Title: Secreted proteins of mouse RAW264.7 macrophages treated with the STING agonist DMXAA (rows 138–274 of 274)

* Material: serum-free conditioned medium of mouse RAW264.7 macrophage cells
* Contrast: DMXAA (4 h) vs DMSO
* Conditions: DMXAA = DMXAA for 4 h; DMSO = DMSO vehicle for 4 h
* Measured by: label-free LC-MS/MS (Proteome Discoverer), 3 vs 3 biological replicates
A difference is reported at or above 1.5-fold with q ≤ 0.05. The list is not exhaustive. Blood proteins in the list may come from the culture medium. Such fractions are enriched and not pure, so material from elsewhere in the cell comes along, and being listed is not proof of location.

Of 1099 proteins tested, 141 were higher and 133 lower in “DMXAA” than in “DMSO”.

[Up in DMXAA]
* Meteorin-like protein (Metrnl)  2.1×
* THO complex subunit 4 (Alyref)  2.1×
* Large ribosomal subunit protein P1 (Rplp1)  2.1×
* Medium-chain specific acyl-CoA dehydrogenase, mitochondrial (Acadm)  2.1×
* Prolow-density lipoprotein receptor-related protein 1 (Lrp1)  2.1×
* Protein jagged-1 (Jag1)  2.1×
* N-acetylglucosamine-1-phosphodiester alpha-N-acetylglucosaminidase (Nagpa)  2.1×
* Small ribosomal subunit protein eS6 (Rps6)  2×
* Calumenin (Calu)  2×
* Heterogeneous nuclear ribonucleoproteins C1/C2 (Hnrnpc)  2×
* Retinoic acid early-inducible protein 1-alpha (Raet1a)  2×
* 3-ketoacyl-CoA thiolase A, peroxisomal (Acaa1a)  2×
* Hexokinase-3 (Hk3)  2×
* Large ribosomal subunit protein eL31 (Rpl31)  2×
* Integrin beta-2 (Itgb2)  2×
* Ferric-chelate reductase 1 (FRRS1)  1.9×
* Macrophage colony-stimulating factor 1 (Csf1)  1.9×
* Large ribosomal subunit protein uL13 (Rpl13a)  1.9×
* Methionine adenosyltransferase 2 subunit beta (Mat2b)  1.9×
* Lysosomal alpha-glucosidase (Gaa)  1.9×
* Hepatitis A virus cellular receptor 2 homolog (Havcr2)  1.9×
* Glyceraldehyde-3-phosphate dehydrogenase (Gapdh)  1.9×
* Large ribosomal subunit protein uL30 (Rpl7)  1.9×
* Dipeptidase 2 (Dpep2)  1.8×
* Mannose-1-phosphate guanylyltransferase regulatory subunit alpha (Gmppa)  1.8×
* Aminopeptidase N (Anpep)  1.8×
* CD166 antigen (Alcam)  1.8×
* Cation-independent mannose-6-phosphate receptor (Igf2r)  1.8×
* Heat shock protein 75 kDa, mitochondrial (Trap1)  1.8×
* ATPase GET3 (Get3)  1.8×
* Transferrin receptor protein 1 (Tfrc)  1.8×
* Glycerol-3-phosphate dehydrogenase 1-like protein (Gpd1l)  1.8×
* Large ribosomal subunit protein uL23 (Rpl23a)  1.8×
* Semaphorin-4C (Sema4c)  1.8×
* Dystroglycan 1 (Dag1)  1.8×
* Histone-binding protein RBBP7 (Rbbp7)  1.7×
* Serine/arginine-rich splicing factor 3 (Srsf3)  1.7×
* Glutamate--cysteine ligase regulatory subunit (Gclm)  1.7×
* Histone-binding protein RBBP4 (Rbbp4)  1.7×
* Importin subunit beta-1 (Kpnb1)  1.7×
* Semaphorin-4A (Sema4a)  1.7×
* Interferon-induced protein 44-like (Ifi44l)  1.7×
* Tripeptidyl-peptidase 2 (Tpp2)  1.7×
* Neural cell adhesion molecule L1 (L1cam)  1.7×
* N-alpha-acetyltransferase 15, NatA auxiliary subunit (Naa15)  1.7×
* Asparagine synthetase [glutamine-hydrolyzing] (Asns)  1.7×
* 3'(2'),5'-bisphosphate nucleotidase 1 (Bpnt1)  1.7×
* Aldose reductase-related protein 2 (Akr1b8)  1.7×
* Small ribosomal subunit protein eS10 (Rps10)  1.7×
* Succinate dehydrogenase [ubiquinone] iron-sulfur subunit, mitochondrial (Sdhb)  1.7×
* Serine hydroxymethyltransferase, cytosolic (Shmt1)  1.7×
* Suppressor of tumorigenicity 14 protein homolog (St14)  1.7×
* Inosine triphosphate pyrophosphatase (Itpa)  1.6×
* Ubiquitin thioesterase OTUB1 (Otub1)  1.6×
* ATP-citrate synthase (Acly)  1.6×
* Ubiquitin carboxyl-terminal hydrolase isozyme L3 (Uchl3)  1.6×
* 26S proteasome non-ATPase regulatory subunit 5 (Psmd5)  1.6×
* N-acylglucosamine 2-epimerase (Renbp)  1.6×
* Small ribosomal subunit protein eS7 (Rps7)  1.6×
* UDP-glucuronic acid decarboxylase 1 (Uxs1)  1.6×
* Guanine nucleotide-binding protein G(i) subunit alpha-2 (Gnai2)  1.6×
* Citrate synthase, mitochondrial (Cs)  1.6×
* Zinc transporter ZIP10 (Slc39a10)  1.6×
* Biliverdin reductase A (Blvra)  1.6×
* Neuropilin-2 (Nrp2)  1.6×
* Tumor necrosis factor receptor superfamily member 1A (Tnfrsf1a)  1.5×
* Exportin-2 (Cse1l)  1.5×
* Cell adhesion molecule 1 (Cadm1)  1.5×
* Alanine--tRNA ligase, cytoplasmic (Aars1)  1.5×
* Endothelial protein C receptor (Procr)  1.5×
* CD9 antigen (Cd9)  1.5×
* Bifunctional purine biosynthesis protein ATIC (Atic)  1.5×

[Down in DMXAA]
* Obg-like ATPase 1 (Ola1)  1.8×
* Glutamine--fructose-6-phosphate aminotransferase [isomerizing] 1 (Gfpt1)  1.8×
* RNA-binding protein FUS (Fus)  1.8×
* Brain acid soluble protein 1 (Basp1)  1.8×
* Chromobox protein homolog 1 (Cbx1)  1.8×
* Septin-11 (Septin11)  1.8×
* ADP-ribose pyrophosphatase, mitochondrial (Nudt9)  1.8×
* Protein phosphatase 1 regulatory subunit 14B (Ppp1r14b)  1.8×
* KH domain-containing, RNA-binding, signal transduction-associated protein 1 (Khdrbs1)  1.8×
* Filamin-A (Flna)  1.8×
* Phosphoglycerate kinase 1 (Pgk1)  1.8×
* Cleavage stimulation factor subunit 2 (Cstf2)  1.8×
* Ezrin (Ezr)  1.8×
* Moesin (Msn)  1.8×
* EMILIN-2 (Emilin2)  1.8×
* Peptidyl-prolyl cis-trans isomerase FKBP2 (Fkbp2)  1.8×
* Protein disulfide-isomerase A3 (Pdia3)  1.8×
* Heterogeneous nuclear ribonucleoprotein A/B (Hnrnpab)  1.7×
* Golgi membrane protein 1 (Golm1)  1.7×
* 10 kDa heat shock protein, mitochondrial (Hspe1)  1.7×
* Protein disulfide-isomerase A6 (Pdia6)  1.7×
* Ribonuclease 4 (Rnase4)  1.7×
* Lymphocyte-specific protein 1 (Lsp1)  1.7×
* Radixin (Rdx)  1.7×
* Jupiter microtubule associated homolog 1 (Jpt1)  1.7×
* Nicotinamide phosphoribosyltransferase (Nampt)  1.7×
* Peroxiredoxin-4 (Prdx4)  1.7×
* Tropomodulin-3 (Tmod3)  1.7×
* Protein FAM136A (Fam136a)  1.7×
* Proliferation-associated protein 2G4 (Pa2g4)  1.7×
* Far upstream element-binding protein 2 (Khsrp)  1.7×
* Large ribosomal subunit protein uL18 (Rpl5)  1.7×
* Aconitate hydratase, mitochondrial (Aco2)  1.7×
* Thrombospondin-4 (Thbs4)  1.7×
* Nuclear migration protein nudC (Nudc)  1.7×
* RNA-binding protein 3 (Rbm3)  1.6×
* Serpin B8 (Serpinb8)  1.6×
* Eukaryotic translation initiation factor 5A-1 (Eif5a)  1.6×
* Arginine--tRNA ligase, cytoplasmic (Rars1)  1.6×
* DNA replication licensing factor MCM4 (Mcm4)  1.6×
* Napsin-A (Napsa)  1.6×
* Elongation factor 1-delta (Eef1d)  1.6×
* Non-POU domain-containing octamer-binding protein (Nono)  1.6×
* Thrombospondin-1 (Thbs1)  1.6×
* EF-hand domain-containing protein D2 (Efhd2)  1.6×
* Protein-L-isoaspartate(D-aspartate) O-methyltransferase (Pcmt1)  1.6×
* Heterogeneous nuclear ribonucleoproteins A2/B1 (Hnrnpa2b1)  1.6×
* Small ribosomal subunit protein eS28 (Rps28)  1.6×
* Tubulin-specific chaperone A (Tbca)  1.6×
* Far upstream element-binding protein 1 (Fubp1)  1.6×
* 26S proteasome non-ATPase regulatory subunit 9 (Psmd9)  1.6×
* Filamin-B (Flnb)  1.6×
* Actin-related protein 2/3 complex subunit 5 (Arpc5)  1.6×
* Insulin-like growth factor-binding protein 4 (Igfbp4)  1.6×
* Peptidyl-prolyl cis-trans isomerase C (Ppic)  1.6×
* Exostosin-like 2 (Extl2)  1.6×
* Transgelin-2 (Tagln2)  1.6×
* C-X-C motif chemokine 16 (Cxcl16)  1.5×
* Histidine--tRNA ligase, cytoplasmic (Hars1)  1.5×
* Ubiquitin-like protein NEDD8 (Nedd8)  1.5×
* Elongation factor 1-beta (Eef1b)  1.5×
* Thioredoxin domain-containing protein 12 (Txndc12)  1.5×
* N-myc-interactor (Nmi)  1.5×
* Proteasome activator complex subunit 3 (Psme3)  1.5×
* Transaldolase (Taldo1)  1.5×